Title: Protein content of shoots from 15-day-old wild-type Arabidopsis thaliana (Col-0) seedlings (1 to 404 of 4445)

Shoots of 15-day-old Col-0 Arabidopsis thaliana seedlings were harvested and their total protein extracted and measured. They provided the wild-type reference in a study of tRNA uridine thiolation.

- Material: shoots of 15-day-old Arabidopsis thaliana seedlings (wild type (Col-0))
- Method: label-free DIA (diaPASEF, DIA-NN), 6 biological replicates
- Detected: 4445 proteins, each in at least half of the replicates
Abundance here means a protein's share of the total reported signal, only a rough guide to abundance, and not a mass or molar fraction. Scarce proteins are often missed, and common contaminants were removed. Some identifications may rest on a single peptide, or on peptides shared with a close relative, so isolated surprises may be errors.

Rank	Gene	Description	Abundance (%)
1	rbcL	Ribulose bisphosphate carboxylase large chain	1.4
2	LHCB2.1	Chlorophyll a-b binding protein 2.1, chloroplastic	1.1
3	RBCS-1A	Ribulose bisphosphate carboxylase small subunit 1A, chloroplastic	0.99
4	RBCS-1B	Ribulose bisphosphate carboxylase small subunit 1B, chloroplastic	0.93
5	atpA	ATP synthase subunit alpha, chloroplastic	0.89
6	RCA	Ribulose bisphosphate carboxylase/oxygenase activase, chloroplastic	0.8
7	psbA	Photosystem II protein D1	0.75
8	A1/A3/A4/…	Elongation factor 1-alpha 1	0.74
9	psbD	Photosystem II D2 protein	0.73
10	BCA1	Beta carbonic anhydrase 1, chloroplastic	0.72
11	GAPB	Glyceraldehyde-3-phosphate dehydrogenase GAPB, chloroplastic	0.71
12	atpB	ATP synthase subunit beta, chloroplastic	0.65
13	PSBP1	Oxygen-evolving enhancer protein 2-1, chloroplastic	0.62
14	RBCS-3B	Ribulose bisphosphate carboxylase small subunit 3B, chloroplastic	0.62
15	psbC	Photosystem II CP43 reaction center protein	0.61
16	FBA2	Fructose-bisphosphate aldolase 2, chloroplastic	0.61
17	psbB	Photosystem II CP47 reaction center protein	0.61
18	PSBQ2	Oxygen-evolving enhancer protein 3-2, chloroplastic	0.61
19	LHCB1.3	Chlorophyll a-b binding protein 1, chloroplastic	0.54
20	LHCB5	Chlorophyll a-b binding protein CP26, chloroplastic	0.53
21	PGK1	Phosphoglycerate kinase 1, chloroplastic	0.52
22	psaB	Photosystem I P700 chlorophyll a apoprotein A2	0.52
23	LHCB4.1	Chlorophyll a-b binding protein CP29.1, chloroplastic	0.51
24	GAPC1	Glyceraldehyde-3-phosphate dehydrogenase GAPC1, cytosolic	0.5
25	TKL-1	Transketolase-1, chloroplastic	0.48
26	PSBO1	Oxygen-evolving enhancer protein 1-1, chloroplastic	0.47
27	GAPA1	Glyceraldehyde-3-phosphate dehydrogenase GAPA1, chloroplastic	0.47
28	psaD1	Photosystem I reaction center subunit II-1, chloroplastic	0.47
29	PSAN	Photosystem I reaction center subunit N, chloroplastic	0.45
30	PSAF	Photosystem I reaction center subunit III, chloroplastic	0.45
31	PSAL	Photosystem I reaction center subunit XI, chloroplastic	0.42
32	PSBS	Photosystem II 22 kDa protein, chloroplastic	0.38
33	LHCB4.2	Chlorophyll a-b binding protein CP29.2, chloroplastic	0.37
34	FBA3	Fructose-bisphosphate aldolase 3, chloroplastic	0.36
35	ABCF4	ABC transporter F family member 4	0.34
36	CYP20-3	Peptidyl-prolyl cis-trans isomerase CYP20-3, chloroplastic	0.34
37	FBA1	Fructose-bisphosphate aldolase 1, chloroplastic	0.33
38	psaA	Photosystem I P700 chlorophyll a apoprotein A1	0.32
39	TUFA	Elongation factor Tu, chloroplastic	0.32
40	TIP1-2	Aquaporin TIP1-2	0.31
41	TGG1	Myrosinase 1	0.31
42	PSBQ1	Oxygen-evolving enhancer protein 3-1, chloroplastic	0.3
43	PSAE1	Photosystem I reaction center subunit IV A, chloroplastic	0.3
44	LHCA3	Photosystem I chlorophyll a/b-binding protein 3-1, chloroplastic	0.3
45	MS2	5-methyltetrahydropteroyltriglutamate--homocysteine methyltransferase 2	0.3
46	petA	Cytochrome f	0.29
47	GPT2	Glucose-6-phosphate/phosphate translocator 2, chloroplastic	0.28
48	GLN2	Glutamine synthetase, chloroplastic/mitochondrial	0.28
49	BCA2	Beta carbonic anhydrase 2, chloroplastic	0.28
50	CPN20	20 kDa chaperonin, chloroplastic	0.28
51	MS1	5-methyltetrahydropteroyltriglutamate--homocysteine methyltransferase 1	0.28
52	psbE	Cytochrome b559 subunit alpha	0.27
53	RPL12A/RPL12C	Large ribosomal subunit protein bL12cz	0.27
54	ATPC1	ATP synthase gamma chain 1, chloroplastic	0.27
55	At1g32060	Phosphoribulokinase, chloroplastic	0.26
56	petC	Cytochrome b6-f complex iron-sulfur subunit, chloroplastic	0.26
57	petB	Cytochrome b6	0.26
58	CPN60B3	Chaperonin 60 subunit beta 3, chloroplastic	0.26
59	SAHH1	Adenosylhomocysteinase 1	0.25
60	At1g07660	Histone H4	0.25
61	GLO2	Glycolate oxidase 2	0.24
62	TIC40	Protein TIC 40, chloroplastic	0.24
63	PGK3	Phosphoglycerate kinase 3, cytosolic	0.24
64	LHCB3	Chlorophyll a-b binding protein 3, chloroplastic	0.23
65	MLP329	MLP-like protein 329	0.23
66	PSBR	Photosystem II 10 kDa polypeptide, chloroplastic	0.23
67	GLO1	Glycolate oxidase 1	0.23
68	FBA8	Fructose-bisphosphate aldolase 8, cytosolic	0.23
69	CP29B	RNA-binding protein CP29B, chloroplastic	0.22
70	psaC	Photosystem I iron-sulfur center	0.22
71	ADK1	Adenylate kinase 4	0.22
72	UBQ8	Polyubiquitin 8	0.21
73	At3g55800	Sedoheptulose-1,7-bisphosphatase, chloroplastic	0.21
74	APUM3	Pumilio homolog 3	0.21
75	RPL23AA/RPL23AB	Large ribosomal subunit protein uL23z	0.2
76	CSP41A	Chloroplast stem-loop binding protein of 41 kDa a, chloroplastic	0.2
77	TIC110	Protein TIC110, chloroplastic	0.2
78	RBG7	Glycine-rich RNA-binding protein 7	0.2
79	At1g13930	Nodulin-related protein 2	0.2
80	BGLU23	Beta-glucosidase 23	0.2
81	SHM1	Serine hydroxymethyltransferase 1, mitochondrial	0.2
82	TUBB5	Tubulin beta-5 chain	0.2
83	CSP41B	Chloroplast stem-loop binding protein of 41 kDa b, chloroplastic	0.2
84	AAC1	ADP,ATP carrier protein 1, mitochondrial	0.19
85	FSD1	Superoxide dismutase [Fe] 1, chloroplastic	0.19
86	GDCST	Aminomethyltransferase, mitochondrial	0.19
87	PMDH2	Malate dehydrogenase 2, peroxisomal	0.19
88	CPN60A1	Chaperonin 60 subunit alpha 1, chloroplastic	0.19
89	GRF4	14-3-3-like protein GF14 phi	0.19
90	LFNR2	Ferredoxin--NADP reductase, leaf isozyme 2, chloroplastic	0.18
91	HSP70-1	Heat shock 70 kDa protein 1	0.18
92	PBP1	PYK10-binding protein 1	0.18
93	GRF10	14-3-3-like protein GF14 epsilon	0.18
94	CTIMC	Triosephosphate isomerase, cytosolic	0.18
95	KIN14M	Kinesin-like protein KIN-14M	0.17
96	At3g47520	Malate dehydrogenase, chloroplastic	0.17
97	RPS16B	Small ribosomal subunit protein uS9y	0.17
98	ACT7	Actin-7	0.17
99	AAE3	Oxalate--CoA ligase	0.17
100	TUBA6	Tubulin alpha-6 chain	0.17
101	ACT4/ACT12	Actin-4	0.17
102	At5g22880	Histone H2B.10	0.17
103	NDK1	Nucleoside diphosphate kinase 1	0.17
104	CPN60B1	Chaperonin 60 subunit beta 1, chloroplastic	0.17
105	LTP1	Non-specific lipid-transfer protein 1	0.17
106	CFBP1	Fructose-1,6-bisphosphatase 1, chloroplastic	0.17
107	GLDP1	Glycine dehydrogenase (decarboxylating) 1, mitochondrial	0.16
108	psbH	Photosystem II reaction center protein H	0.16
109	MDH1	Malate dehydrogenase 1, cytoplasmic	0.16
110	At5g14430	Probable methyltransferase PMT9	0.16
111	LFNR1	Ferredoxin--NADP reductase, leaf isozyme 1, chloroplastic	0.16
112	GSTF9	Glutathione S-transferase F9	0.16
113	RPS9B	Small ribosomal subunit protein uS4z	0.16
114	At5g08670/At5g08690/At5g08680	ATP synthase subunit beta-1, mitochondrial	0.16
115	RPL5B	Large ribosomal subunit protein uL18y	0.16
116	RPL11B/RPL11A	Large ribosomal subunit protein uL5y/uL5x/uL5w	0.16
117	TCTP1	Translationally-controlled tumor protein 1	0.16
118	PRXIIE	Peroxiredoxin-2E, chloroplastic	0.15
119	RPS6B	Small ribosomal subunit protein eS6y	0.15
120	CAT3	Catalase-3	0.15
121	GAPCP1	Glyceraldehyde-3-phosphate dehydrogenase GAPCP1, chloroplastic	0.15
122	RPP0C	Large ribosomal subunit protein uL10x	0.15
123	PGLP1A/PGLP1B	Phosphoglycolate phosphatase 1A, chloroplastic	0.15
124	AAC2	ADP,ATP carrier protein 2, mitochondrial	0.15
125	CCH	Copper transport protein CCH	0.15
126	TIF4A-3	Eukaryotic initiation factor 4A-3	0.15
127	GAPA2	Glyceraldehyde-3-phosphate dehydrogenase GAPA2, chloroplastic	0.15
128	HSP70-6	Heat shock 70 kDa protein 6, chloroplastic	0.14
129	TIM	Triosephosphate isomerase, chloroplastic	0.14
130	CAS	Calcium sensing receptor, chloroplastic	0.14
131	RPS15AD	Small ribosomal subunit protein uS8x	0.14
132	BAS1	2-Cys peroxiredoxin BAS1, chloroplastic	0.14
133	METK3	S-adenosylmethionine synthase 3	0.14
134	RPL18C	Large ribosomal subunit protein eL18x	0.14
135	ENO2	Bifunctional enolase 2/transcriptional activator	0.14
136	CLPC1	Chaperone protein ClpC1, chloroplastic	0.14
137	GGAT1	Glutamate--glyoxylate aminotransferase 1	0.14
138	atpF	ATP synthase subunit b, chloroplastic	0.14
139	PSB27-1	Photosystem II repair protein PSB27-H1, chloroplastic	0.14
140	PSAH2/PSAH1	Photosystem I reaction center subunit VI-2, chloroplastic	0.14
141	MPA1	Puromycin-sensitive aminopeptidase	0.14
142	CP12-2	Calvin cycle protein CP12-2, chloroplastic	0.13
143	HSP90-4	Heat shock protein 90-4	0.13
144	HEMC	Porphobilinogen deaminase, chloroplastic	0.13
145	RPS15AA	Small ribosomal subunit protein uS8z/uS8w	0.13
146	RPS25E	Small ribosomal subunit protein eS25w	0.13
147	LOS1	Elongation factor 2	0.13
148	RPS2C	Small ribosomal subunit protein uS5x	0.13
149	ACP4	Acyl carrier protein 4, chloroplastic	0.13
150	ESM1	GDSL esterase/lipase ESM1	0.13
151	RPL23A	Large ribosomal subunit protein uL14x/uL14z/uL14y	0.13
152	ATPD	ATP synthase subunit delta, chloroplastic	0.13
153	RPS18A	Small ribosomal subunit protein uS13z/uS13y/uS13x	0.13
154	APX1	L-ascorbate peroxidase 1, cytosolic	0.13
155	RPI3	Probable ribose-5-phosphate isomerase 3, chloroplastic	0.13
156	RBG8	Glycine-rich RNA-binding protein 8	0.13
157	TGG3	Putative myrosinase 3	0.13
158	GER3	Germin-like protein subfamily 3 member 3	0.13
159	RPL7B	Large ribosomal subunit protein uL30y	0.13
160	GRF1	14-3-3-like protein GF14 chi	0.13
161	RPL22C	Large ribosomal subunit protein eL22y	0.13
162	RPS7B	Small ribosomal subunit protein eS7y	0.12
163	PSBO2	Oxygen-evolving enhancer protein 1-2, chloroplastic	0.12
164	PIP2-1	Aquaporin PIP2-1	0.12
165	GDH1	Glycine cleavage system H protein 1, mitochondrial	0.12
166	RPS8A	Small ribosomal subunit protein eS8z	0.12
167	GSA2	Glutamate-1-semialdehyde 2,1-aminomutase 2, chloroplastic	0.12
168	NSP2	Thiohydroximate-O-sulfate sulfur/sulfate-lyase (nitrile-forming) NSP2	0.12
169	RPL34A	Large ribosomal subunit protein eL34z	0.12
170	RPL13B	Large ribosomal subunit protein eL13z	0.12
171	RPL8A	Large ribosomal subunit protein uL2z	0.12
172	AGT1	Serine--glyoxylate aminotransferase	0.12
173	RPS4D	Small ribosomal subunit protein eS4x	0.12
174	RPS3AB	Small ribosomal subunit protein eS1y	0.12
175	CP29A	29 kDa ribonucleoprotein, chloroplastic	0.12
176	RPL14B	Large ribosomal subunit protein eL14y	0.12
177	HPR	Glycerate dehydrogenase HPR, peroxisomal	0.12
178	ARF2-B/ARF1/ARF2-A	ADP-ribosylation factor 2-B	0.12
179	At5g19510	Elongation factor 1-beta 2	0.12
180	RPSaA	Small ribosomal subunit protein uS2z	0.12
181	RPS3C	Small ribosomal subunit protein uS3x	0.12
182	RPS28A	Small ribosomal subunit protein eS28z/eS28y	0.12
183	GSTF8	Glutathione S-transferase F8, chloroplastic	0.11
184	RRP5	rRNA biogenesis protein RRP5	0.11
185	RPS26C	Small ribosomal subunit protein eS26x	0.11
186	atpE	ATP synthase epsilon chain, chloroplastic	0.11
187	RPL11	Large ribosomal subunit protein uL11c	0.11
188	At3g58610	Ketol-acid reductoisomerase, chloroplastic	0.11
189	rps18	Small ribosomal subunit protein bS18c	0.11
190	PRXQ	Peroxiredoxin Q, chloroplastic	0.11
191	RPS20	Small ribosomal subunit protein bS20c	0.11
192	At5g59870	Probable histone H2A.7	0.11
193	LHCA4	Chlorophyll a-b binding protein 4, chloroplastic	0.11
194	XI-1	Myosin-5	0.11
195	RPE	Ribulose-5-phosphate-3-epimerase, chloroplastic	0.11
196	rps8	Small ribosomal subunit protein uS8c	0.11
197	RPL9B	Large ribosomal subunit protein uL6z/uL6y	0.1
198	RPS13A	Small ribosomal subunit protein uS15z	0.1
199	RPS27AB/RPS27AC	Ubiquitin-ribosomal protein eS31y fusion protein	0.1
200	CAT2	Catalase-2	0.1
201	RPL10C	Large ribosomal subunit protein uL16x	0.1
202	RPS17	Small ribosomal subunit protein uS17c	0.1
203	RPL17A	Large ribosomal subunit protein uL22z	0.1
204	METK4	S-adenosylmethionine synthase 4	0.1
205	RAN1	GTP-binding nuclear protein Ran-1	0.1
206	KIN5B	Kinesin-like protein KIN-5B	0.1
207	RPL18AB	Large ribosomal subunit protein eL20y	0.1
208	RPN2A	26S proteasome non-ATPase regulatory subunit 1 homolog A	0.1
209	CHLI1	Magnesium-chelatase subunit ChlI-1, chloroplastic	0.099
210	RPS20A	Small ribosomal subunit protein uS10z/uS10x	0.099
211	VIP1	Inositol hexakisphosphate and diphosphoinositol-pentakisphosphate kinase VIP1	0.099
212	RPL4	Large ribosomal subunit protein uL4c	0.098
213	RPL24A	Large ribosomal subunit protein eL24z	0.097
214	GSTU20	Glutathione S-transferase U20	0.097
215	CURT1A	Protein CURVATURE THYLAKOID 1A, chloroplastic	0.096
216	TUBB7	Tubulin beta-7 chain	0.096
217	CHLP	Geranylgeranyl diphosphate reductase, chloroplastic	0.096
218	ACR11	ACT domain-containing protein ACR11	0.096
219	OASA1	Cysteine synthase 1	0.096
220	RPS11A	Small ribosomal subunit protein uS17z	0.095
221	RPS14B	Small ribosomal subunit protein uS11y	0.095
222	RPL6A	Large ribosomal subunit protein eL6z	0.095
223	PPA6	Soluble inorganic pyrophosphatase 6, chloroplastic	0.095
224	RPL10AB	Large ribosomal subunit protein uL1y	0.094
225	At1g53240	Malate dehydrogenase 1, mitochondrial	0.094
226	PBF1	Proteasome subunit beta type-1	0.094
227	rps19	Small ribosomal subunit protein uS19c	0.094
228	RPS1	Small ribosomal subunit protein bS1c	0.093
229	RPL12C	Large ribosomal subunit protein uL11x	0.093
230	RPL34C	Large ribosomal subunit protein eL34x	0.093
231	RPS16-1	Small ribosomal subunit protein bS16cy	0.093
232	RPL37AC	Large ribosomal subunit protein eL43y	0.092
233	MIK2	MDIS1-interacting receptor like kinase 2	0.092
234	rps4	Small ribosomal subunit protein uS4c	0.091
235	CYP19-1	Peptidyl-prolyl cis-trans isomerase CYP19-1	0.091
236	GLU1	Ferredoxin-dependent glutamate synthase 1, chloroplastic/mitochondrial	0.09
237	HTR2	Histone H3.1	0.09
238	RPL15A	Large ribosomal subunit protein eL15z	0.09
239	ARP1	Large ribosomal subunit protein uL3z	0.09
240	CURT1B	Protein CURVATURE THYLAKOID 1B, chloroplastic	0.089
241	RPL4A	Large ribosomal subunit protein uL4z	0.089
242	RPS14C	Small ribosomal subunit protein uS11x	0.089
243	At5g06290	2-Cys peroxiredoxin BAS1-like, chloroplastic	0.088
244	CYP18-4	Peptidyl-prolyl cis-trans isomerase CYP18-4	0.088
245	RPS19C	Small ribosomal subunit protein eS19x	0.088
246	OASC	Cysteine synthase, mitochondrial	0.087
247	CAM2/CAM3/CAM5/…	Calmodulin-2	0.087
248	PRP8A	Pre-mRNA-processing-splicing factor 8A	0.087
249	PETs	Polyprotein of EF-Ts, chloroplastic	0.087
250	RPL3A	Large ribosomal subunit protein uL3c	0.086
251	rpl2-A	Large ribosomal subunit protein uL2cz/uL2cy	0.086
252	RPL13AB	Large ribosomal subunit protein uL13y	0.086
253	RPS10C	Small ribosomal subunit protein eS10x	0.085
254	TKL-2	Transketolase-2, chloroplastic	0.084
255	GAPC2	Glyceraldehyde-3-phosphate dehydrogenase GAPC2, cytosolic	0.084
256	RPL5	Large ribosomal subunit protein uL5c	0.083
257	GTL1	Trihelix transcription factor GTL1	0.083
258	GSTU19	Glutathione S-transferase U19	0.083
259	RPL31	Large ribosomal subunit protein bL31c	0.082
260	SBT1.4	Subtilisin-like protease SBT1.4	0.082
261	SAM1	S-adenosylmethionine synthase 1	0.082
262	AVP1	Pyrophosphate-energized vacuolar membrane proton pump 1	0.082
263	CLASP	CLIP-associated protein	0.082
264	RPL6	Large ribosomal subunit protein uL6c	0.081
265	RIN1	RuvB-like protein 1	0.081
266	LOX2	Lipoxygenase 2, chloroplastic	0.081
267	At1g54780	UPF0603 protein At1g54780, chloroplastic	0.081
268	RPL7AB	Large ribosomal subunit protein eL8y	0.08
269	At3g15360	Thioredoxin M4, chloroplastic	0.08
270	RPL27C	Large ribosomal subunit protein eL27x	0.08
271	FTSH2	ATP-dependent zinc metalloprotease FTSH 2, chloroplastic	0.079
272	RPL9	Large ribosomal subunit protein bL9c	0.079
273	CP31A	31 kDa ribonucleoprotein, chloroplastic	0.079
274	NDPK2	Nucleoside diphosphate kinase II, chloroplastic	0.079
275	RPL35C	Large ribosomal subunit protein uL29x	0.079
276	TUBA5/TUBA3	Tubulin alpha-5 chain	0.079
277	RPL27AB	Large ribosomal subunit protein uL15y	0.079
278	At1g30230	Elongation factor 1-delta 1	0.078
279	RPL13D	Large ribosomal subunit protein eL13x	0.078
280	PORB	Protochlorophyllide reductase B, chloroplastic	0.078
281	CSP2	Cold shock protein 2	0.078
282	TL29	Thylakoid lumenal 29 kDa protein, chloroplastic	0.077
283	THF1	Protein THYLAKOID FORMATION 1, chloroplastic	0.077
284	CICDH	Cytosolic isocitrate dehydrogenase [NADP]	0.077
285	rps3	Small ribosomal subunit protein uS3c	0.076
286	H2AV/At2g38810	Histone H2A variant 1	0.076
287	RPS16A	Small ribosomal subunit protein uS9z	0.076
288	PIP2-7	Aquaporin PIP2-7	0.075
289	COR47	Dehydrin COR47	0.075
290	RPL28A	Large ribosomal subunit protein eL28z	0.074
291	RPL26A	Large ribosomal subunit protein uL24z	0.074
292	PTAC16	Protein PLASTID TRANSCRIPTIONALLY ACTIVE 16, chloroplastic	0.074
293	At3g14220	GDSL esterase/lipase At3g14220	0.074
294	RPS23B	Small ribosomal subunit protein uS12y	0.074
295	PSRP2	Small ribosomal subunit protein cS22	0.073
296	PSAE2	Photosystem I reaction center subunit IV B, chloroplastic	0.073
297	EIF2A	Eukaryotic translation initiation factor 2 subunit alpha	0.073
298	rps5	Small ribosomal subunit protein uS5c	0.073
299	RPL15	Large ribosomal subunit protein uL15c	0.073
300	rps11	Small ribosomal subunit protein uS11c	0.072
301	ADK2	Adenosine kinase 2	0.072
302	VHA-A	V-type proton ATPase catalytic subunit A	0.071
303	TUBA1	Tubulin alpha-1 chain	0.071
304	ACT2/ACT8	Actin-2	0.07
305	CPEFG	Elongation factor G, chloroplastic	0.07
306	RPL27	Large ribosomal subunit protein bL27c	0.07
307	NSP1	Thiohydroximate-O-sulfate sulfur/sulfate-lyase (nitrile-forming) NSP1	0.07
308	HCF136	Photosystem II stability/assembly factor HCF136, chloroplastic	0.069
309	PIP2-6	Probable aquaporin PIP2-6	0.069
310	RPL1	Large ribosomal subunit protein uL1c	0.069
311	LAP2	Leucine aminopeptidase 2, chloroplastic	0.069
312	STR4	Rhodanese-like domain-containing protein 4, chloroplastic	0.068
313	MOD1	Enoyl-[acyl-carrier-protein] reductase [NADH], chloroplastic	0.068
314	rps7-A	Small ribosomal subunit protein uS7cz/uS7cy	0.068
315	CRD1	Magnesium-protoporphyrin IX monomethyl ester [oxidative] cyclase, chloroplastic	0.068
316	RPL22B	Large ribosomal subunit protein eL22z	0.068
317	RPL24	Large ribosomal subunit protein uL24c	0.068
318	RPS27D	Small ribosomal subunit protein eS27w	0.068
319	TGG2	Myrosinase 2	0.067
320	PUMY	Pseudouridine-5'-phosphate glycosidase	0.067
321	THI1	Thiamine thiazole synthase, chloroplastic	0.067
322	RPS17A/RPS17D/RPS17B/…	Small ribosomal subunit protein eS17z	0.067
323	VHA-E1	V-type proton ATPase subunit E1	0.066
324	ELF5A-2	Eukaryotic translation initiation factor 5A-2	0.066
325	TUBB6	Tubulin beta-6 chain	0.065
326	SPPA	Serine protease SPPA, chloroplastic	0.065
327	RPS24A	Small ribosomal subunit protein eS24z	0.065
328	At4g02530	Thylakoid lumenal 16.5 kDa protein, chloroplastic	0.065
329	At1g08880/At1g54690	Probable histone H2AXa	0.065
330	GLL23	Inactive GDSL esterase/lipase-like protein 23	0.065
331	GAMMA-ADR	AP-1 complex subunit gamma-1	0.065
332	PGRL1A	PGR5-like protein 1A, chloroplastic	0.065
333	PORC	Protochlorophyllide reductase C, chloroplastic	0.064
334	BIP2	Heat shock 70 kDa protein BIP2	0.064
335	RABE1A	Ras-related protein RABE1a	0.064
336	LAC7	Laccase-7	0.063
337	PAB3	Polyadenylate-binding protein 3	0.063
338	RPS14A	Small ribosomal subunit protein uS11z	0.063
339	GC6	Golgin candidate 6	0.063
340	BRR2C	DExH-box ATP-dependent RNA helicase DExH14	0.062
341	RPL21A/RPL21E	Large ribosomal subunit protein eL21z/eL21y	0.062
342	At2g37660	Uncharacterized protein At2g37660, chloroplastic	0.062
343	PAP6	Plastid-lipid-associated protein 6, chloroplastic	0.062
344	RPP2A	Large ribosomal subunit protein P2z	0.061
345	rpl14	Large ribosomal subunit protein uL14c	0.061
346	MORF8	Multiple organellar RNA editing factor 8, chloroplastic/mitochondrial	0.061
347	SHM4	Serine hydroxymethyltransferase 4	0.061
348	ADF3	Actin-depolymerizing factor 3	0.061
349	rpl16	Large ribosomal subunit protein uL16c	0.061
350	RACK1A	Small ribosomal subunit protein RACK1z	0.06
351	RPP2B	Large ribosomal subunit protein P2y	0.06
352	PIP1-2	Aquaporin PIP1-2	0.06
353	UGT79B2	UDP-glycosyltransferase 79B2	0.06
354	GRF9	14-3-3-like protein GF14 mu	0.06
355	RPL30B	Large ribosomal subunit protein eL30y	0.06
356	PME2	Pectinesterase 2	0.06
357	ACC2	Acetyl-CoA carboxylase 2	0.06
358	GRF3	14-3-3-like protein GF14 psi	0.06
359	EIF4A3	Eukaryotic initiation factor 4A-III homolog	0.059
360	ACT11	Actin-11	0.059
361	RPS13	Small ribosomal subunit protein uS13c	0.059
362	PCN	WD repeat-containing protein PCN	0.059
363	FTSH1	ATP-dependent zinc metalloprotease FTSH 1, chloroplastic	0.059
364	TIP1-1	Aquaporin TIP1-1	0.059
365	RPS6A	Small ribosomal subunit protein eS6z	0.058
366	RPT3	26S proteasome regulatory subunit 6B homolog	0.058
367	At1g73230	Nascent polypeptide-associated complex subunit beta	0.058
368	FTSH11	ATP-dependent zinc metalloprotease FTSH 11, chloroplastic/mitochondrial	0.057
369	CYP18-3	Peptidyl-prolyl cis-trans isomerase CYP18-3	0.057
370	RPL38A	Large ribosomal subunit protein eL38z/eL38y	0.057
371	DGR2	Protein DUF642 L-GALACTONO-1,4-LACTONE-RESPONSIVE GENE 2	0.057
372	PCAP1	Plasma membrane-associated cation-binding protein 1	0.057
373	GRF6	14-3-3-like protein G-BOX factor 14 lambda	0.057
374	RPS5B	Small ribosomal subunit protein uS7y	0.057
375	RPL10	Large ribosomal subunit protein uL10c	0.056
376	RPS7C	Small ribosomal subunit protein eS7x	0.056
377	RPL32A	Large ribosomal subunit protein eL32z	0.056
378	PSAK	Photosystem I reaction center subunit psaK, chloroplastic	0.056
379	HSP70-7	Heat shock 70 kDa protein 7, chloroplastic	0.056
380	MPT3	Mitochondrial phosphate carrier protein 3, mitochondrial	0.056
381	TIF4A-2	Eukaryotic initiation factor 4A-2	0.056
382	PDX11	Pyridoxal 5'-phosphate synthase subunit PDX1.1	0.055
383	PATL2	Patellin-2	0.055
384	At5g58330	Malate dehydrogenase [NADP], chloroplastic	0.055
385	At1g09640	Probable elongation factor 1-gamma 1	0.055
386	PIP1-5	Probable aquaporin PIP1-5	0.055
387	SWEETIE	Protein SWEETIE	0.055
388	LPD2	Dihydrolipoyl dehydrogenase 2, mitochondrial	0.055
389	NIT1	Nitrilase 1	0.055
390	AED3	Aspartyl protease AED3	0.054
391	RPS9	Small ribosomal subunit protein uS9c	0.054
392	GSA1	Glutamate-1-semialdehyde 2,1-aminomutase 1, chloroplastic	0.053
393	OASB	Cysteine synthase, chloroplastic/chromoplastic	0.053
394	RPL4D	Large ribosomal subunit protein uL4y	0.053
395	AHA1	ATPase 1, plasma membrane-type	0.052
396	RPL36B	Large ribosomal subunit protein eL36y	0.052
397	TUBB4	Tubulin beta-4 chain	0.052
398	RPL6C/RPL6B	Large ribosomal subunit protein eL6x	0.052
399	ML3	MD-2-related lipid-recognition protein 3	0.052
400	ASP5	Aspartate aminotransferase, chloroplastic	0.052
401	DHAR1	Glutathione S-transferase DHAR1, mitochondrial	0.052
402	RPL7C	Large ribosomal subunit protein uL30x	0.051
403	RPL19A	Large ribosomal subunit protein eL19x	0.051
404	PLAT1	PLAT domain-containing protein 1	0.051

Rubisco subunits, light-harvesting chlorophyll a/b-binding proteins, photosystem I and II core subunits and Calvin cycle enzymes dominate, as expected for green tissue. The myrosinase TGG1, typical of Brassicaceae leaves, also ranks among the most abundant proteins.